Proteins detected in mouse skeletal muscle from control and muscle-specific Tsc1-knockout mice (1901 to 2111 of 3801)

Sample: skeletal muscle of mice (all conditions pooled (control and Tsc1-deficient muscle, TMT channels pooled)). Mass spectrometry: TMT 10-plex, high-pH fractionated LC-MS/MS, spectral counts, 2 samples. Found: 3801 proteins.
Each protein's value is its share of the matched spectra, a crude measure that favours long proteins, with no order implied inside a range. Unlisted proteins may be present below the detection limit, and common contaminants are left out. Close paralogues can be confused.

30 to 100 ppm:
Abcb10
Abcd1
Actr1b
Akr1e2
Alkbh3
Angptl7
Apoa2
Apoc1
Arf4
Arl3
Asl
Atp13a1
Atpaf2
B2m
Babam2
Bcap29
Bckdk
Bcs1l
Bpgm
Bpnt1
Camk2a
Cbfb
Cbx3
Ccdc124
Ccdc43
Ccdc47
Ccdc51
Cdh5
Cdnf
Cfi
Chp1
Ciapin1
Cirbp
Cnpy2
Coro1a
Cox17
Creld1
Crip2
Ddx21
Ddx6
Denr
Dnajb6
Dock3
Dpt
Ecsit
Ehhadh
Entpd1
Erap1
Ezr
Fbln2
Fkbp8
Fry
G6pdx
Gbp2
Ghitm
Gigyf2
Gimap4
Gk
Gna13
Gng12
Golga2
Golph3
Grcc10
Grsf1
Gtpbp1
Guf1
H2az1
Hgs
Hmcn2
Hprt1
Hspa4l
Igbp1
Ighg2b
Inmt
Itga1
Itgb1bp2
Itsn1
Kank2
Kpna4
Lancl1
Lcmt1
Lmod3
Lrpap1
Lrrc39
Lztfl1
Map1a
Mapk3
Marchf5
Marcks
Mcat
Mecp2
Mgst3
Mipep
Mmaa
Mmab
Mob1a
Mrpl16
Mrpl2
Mrpl24
Mrpl47
Mrps34
Mt-Cyb
Mtfr1l
Mustn1
Myl12b
Myl4
Myo18b
Myo1b
Myoc
Ncln
Ndrg1
Ndufb2
Nek7
Nfu1
Nherf2
Nisch
Nudt19
Nup62
Nxn
Oma1
Otulin
Pacs1
Pak2
Pakap
Pcp4l1
Pcyox1
Pdxk
Pea15
Pfkfb1
Phykpl
Plin5
Ppip5k1
Ppp1r12c
Ppp2r5d
Ppp6c
Preb
Prkab2
Prpf19
Prr33
Prrc2c
Psat1
Purb
Pxn
Rab11fip5
Rab5b
Rabgap1
Rala
Ranbp1
Rbm14
Rbm25
Rbm39
Rbmxl1
Rhog
Rpl37
Rps29
S100a4
S100a9
Sae1
Safb
Sars2
Scrn2
Sec11a
Sec13
Serhl
Setd3
Setd7
Sf3a1
Sf3a3
Sirt5
Slc25a24
Smyd2
Snrpd3
Snrpg
Snx6
Sparc
Spcs2
Spg7
Spryd4
Sri
Srrm2
Stat1
Stau1
Stx12
Stx8
Tapt1
Tbcd
Tinagl1
Tiprl
Tmlhe
Tmx3
Tnpo3
Tpd52
Tpm3-rs7
Tsc22d4
Txn2
Uba6
Ube3c
Ubr1
Ufm1
Use1
Usp13
Vamp3
Vcan
Vldlr
Vps37c
Vtn
Vwa1
Wdr26
Wdr37
Zmpste24
Zyx